# Proteins photo-crosslinked by an alkyne chenodeoxycholic acid probe in Salmonella Typhimurium 14028s

Salmonella Typhimurium was grown in high-salt LB, which switches on the SPI-1 invasion genes, and was then exposed to alk-X-CDCA. This is a chenodeoxycholic acid analogue with a photoreactive group and an alkyne handle. Living bacteria were either irradiated at 365 nm to crosslink the probe to nearby proteins or left unirradiated. Labelled proteins in the lysates were clicked to azide-biotin and captured on NeutrAvidin beads, so comparing the two arms separates crosslinked proteins from background binding.

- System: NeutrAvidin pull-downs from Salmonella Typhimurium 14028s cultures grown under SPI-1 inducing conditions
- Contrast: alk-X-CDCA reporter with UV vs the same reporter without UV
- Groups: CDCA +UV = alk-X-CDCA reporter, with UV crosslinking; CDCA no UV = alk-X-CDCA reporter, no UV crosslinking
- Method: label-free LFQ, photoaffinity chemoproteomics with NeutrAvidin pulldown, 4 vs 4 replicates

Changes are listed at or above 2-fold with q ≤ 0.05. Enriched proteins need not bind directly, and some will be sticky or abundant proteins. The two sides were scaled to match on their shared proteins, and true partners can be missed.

Of 344 proteins tested, 98 were enriched.

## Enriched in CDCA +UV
gene	protein_id	protein	fold_change
rfaE	A0A0F6B6Y2	Bifunctional protein HldE	150×
ydgA	A0A0F6B160	Putative periplasmic protein	140×
invJ	A0A0F6B5V9	Needle length control protein	53×
fliD	A0A0F6B2U4	Flagellar hook-associated protein 2	26×
ydeV	A0A0F6B9Q1	Autoinducer-2 kinase	26×
prgJ	A0A0F6B5U0	Needle complex minor subunit	25×
orgC	A0A0F6B5T7	Putative cytoplasmic protein	16×
flgK	A0A0F6B018	Flagellar hook-associated protein 1	16×
fljB	A0A0F6B5G4	Flagellin	15×
sipD	A0A0F6B5V1	Translocation machinery component	14×
mreB	A0A0F6B7G6	Cell shape-determining protein MreB	13×
sctB1	D0ZV21	SPI-1 type 3 secretion system translocon protein SctB	11×
sipB	A0A0F6B5V2	Translocation machinery component	10×
malE	A0A0F6BA72	Maltodextrin-binding protein	9.4×
steA	D0ZXR5	Secreted effector protein SteA	9.2×
orgB	A0A0F6B5T8	Needle complex export protein	8.6×
minD	A0A0F6B2B9	Cell division inhibitor MinD	8.4×
yfgA	A0A0F6B4T5	Cytoskeleton protein RodZ	8.1×
invA	A0A0F6B5W3	Needle complex export protein	8×
phoP	D0ZV90	Virulence transcriptional regulatory protein PhoP	8×
flgL	A0A0F6B019	Flagellar hook-associated protein FlgL	7.7×
hemL	A0A0F6AX05	Glutamate-1-semialdehyde 2,1-aminomutase	7.6×
STM14_5118	A0A0F6BAA5	Putative methyl-accepting chemotaxis protein	6.7×
ftsZ	A0A0F6AWS5	Cell division protein FtsZ	6.4×
sopE2	A0A0F6B2G8	Guanine nucleotide exchange factor	6.4×
STM14_1428	A0A0F6B088	AAA_31 domain-containing protein	5.8×
frdB	A0A0F6BAK8	Fumarate reductase iron-sulfur subunit	5.7×
hilA	A0A0F6B5U4	Invasion protein regulator	5.4×
secD	A0A0F6AXN0	Protein translocase subunit SecD	5.4×
ubiE	A0A0F6B9D7	Ubiquinone/menaquinone biosynthesis C-methyltransferase UbiE	5.3×
malT	A0A0F6B7X6	HTH-type transcriptional regulator MalT	5.2×
sdhB	A0A0F6AYN5	Succinate dehydrogenase iron-sulfur subunit	5.1×
sipA	A0A0F6B5V0	Secreted effector protein	5×
ftsA	A0A0F6AWS4	Cell division protein FtsA	5×
STM14_1486	A0A0F6B0E3	Putative cytoplasmic protein	4.8×
sptP	A0A0F6B5U6	Protein-tyrosine-phosphatase	4.8×
gst	A0A0F6B143	Glutathionine S-transferase	4.7×
spaO	A0A0F6B5V8	Surface presentation of antigens protein SpaO	4.5×
tyrS	A0A0F6B141	Tyrosine--tRNA ligase	4.4×
trmU	A0A0F6B072	tRNA-specific 2-thiouridylase MnmA	4.4×
STM14_2852	A0A0F6B450	Putative chemotaxis signal transduction protein	4.3×
metK	A0A0F6B6J2	S-adenosylmethionine synthase	4.1×
nusB	A0A0F6AXP2	Transcription antitermination protein NusB	4×
udg	A0A0F6B3C9	UDP-glucose 6-dehydrogenase	4×
lamB	A0A0F6BA74	Maltoporin	4×
slrP	D0ZRB2	E3 ubiquitin-protein ligase SlrP	4×
cydA	A0A0F6AYP2	Cytochrome d terminal oxidase polypeptide subunit I	3.9×
yqjD	A0A0F6B716	Putative inner membrane protein	3.8×
sdaB	A0A0F6B647	L-serine dehydratase	3.8×
sicA	A0A0F6B5V3	Secretion chaperone	3.6×
cheM	A0A0F6B2Q2	Methyl accepting chemotaxis protein II	3.5×
tig	A0A0F6AXS5	Trigger factor	3.4×
STM14_2765	A0A0F6B3W6	KAP NTPase domain-containing protein	3.4×
STM14_5121	A0A0F6BAA8	Putative inner membrane protein	3.2×
malK	A0A0F6BA73	Maltose/maltodextrin transporter ATP-binding protein	3.1×
atpF	A0A0F6B939	ATP synthase subunit b	3.1×
orgA	D0ZV07	Oxygen-regulated invasion protein OrgA	2.9×
hslU	A0A0F6B9S4	ATP-dependent protease ATPase subunit HslU	2.8×
STM14_4891	A0A0F6B9P6	Putative ADP-ribosylglycohydrolase	2.8×
STM14_1197	A0A0F6AZL6	Virulence protein	2.7×
fruA	A0A0F6B3S4	Fructose-specific PTS system IIBC component	2.7×
sopB	A0A0F6AZQ5	Effector protein SopB	2.6×
rfbV	A0A0F6B3D6	Abequosyltransferase	2.5×
glyQ	A0A0F6B8E3	Glycine--tRNA ligase alpha subunit	2.5×
malF	A0A0F6BA69	Maltose/maltodextrin transport system permease protein	2.5×
glpK	A0A0F6B9R7	Glycerol kinase	2.4×
phoU	A0A0F6B922	Phosphate-specific transport system accessory protein PhoU	2.4×
recA	A0A0F6B5N7	Protein RecA	2.4×
nagE	A0A0F6AYI0	N-acetyl glucosamine specific PTS system components IIABC	2.4×
ygaM	A0A0F6B5K8	Uncharacterized protein	2.3×
secY	A0A0F6B7L6	Protein translocase subunit SecY	2.2×
cfa	A0A0F6B118	Cyclopropane fatty acyl phospholipid synthase	2.2×
ppc	A0A0F6B9V8	Phosphoenolpyruvate carboxylase	2.2×
ego	A0A0F6B9Q4	Autoinducer 2 import ATP-binding protein LsrA	2.2×
ompR	A0A0F6B7V9	Osmolarity response regulator	2.2×
STM14_3893	A0A0F6B6Z8	Putative methyl-accepting chemotaxis protein	2.2×
clpX	A0A0F6AXS8	ATP-dependent Clp protease ATP-binding subunit ClpX	2.1×
glpT	A0A0F6B417	sn-glycerol-3-phosphate transporter	2.1×
ydhD	A0A0F6B125	Glutaredoxin	2.1×
cstA	A0A0F6AY89	Carbon starvation protein	2.1×
adhP	A0A0F6B1I0	Alcohol dehydrogenase	2.1×
STM14_2170	A0A0F6B295	Glutamate dehydrogenase	2×
mukB	A0A0F6AZE4	Chromosome partition protein MukB	2×

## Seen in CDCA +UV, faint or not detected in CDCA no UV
symbol	accession	protein_name	replicates_detected
prgI	A0A0F6B5U1	Needle complex major subunit	4/4
flgM	A0A0F6B006	Anti-sigma-28 factor	4/4
fliC	A0A0F6B2U2	Flagellin	4/4
flgD	A0A0F6B011	Basal-body rod modification protein FlgD	4/4
hlpA	A0A0F6AX29	Chaperone protein Skp	4/4
fkpA	A0A0F6B7Q0	Peptidyl-prolyl cis-trans isomerase	4/4
rplN	A0A0F6B7M6	50S ribosomal protein L14	4/4
nupC	A0A0F6B4G0	Nucleoside permease	4/4
yacF	A0A0F6AWT2	Cell division protein ZapD	4/4
pipC	A0A0F6AZQ4	Chaperone protein	4/4
flgE	A0A0F6B012	Flagellar hook protein FlgE	4/4
prgK	A0A0F6B5T9	Lipoprotein	4/4
flgF	A0A0F6B013	Flagellar basal body protein	4/4
yidC	A0A0F6B912	Membrane protein insertase YidC	4/4
STM14_1802	A0A0F6B193	Proline/glycine betaine transport system	4/4

UV-dependent capture is dominated by the SPI-1 type III secretion apparatus: needle complex proteins PrgI, PrgJ and PrgK, InvJ, InvA, OrgB, SpaO and the translocon proteins SipB and SipD. Flagellar hook and filament proteins are also prominent (FliC, FljB, FliD, FlgK, FlgL, FlgE), along with the regulators HilA and PhoP and the ADP-heptose enzyme HldE. Crosslinking favours abundant and surface-exposed proteins, so enrichment marks proximity to the probe rather than proof of a specific binding site.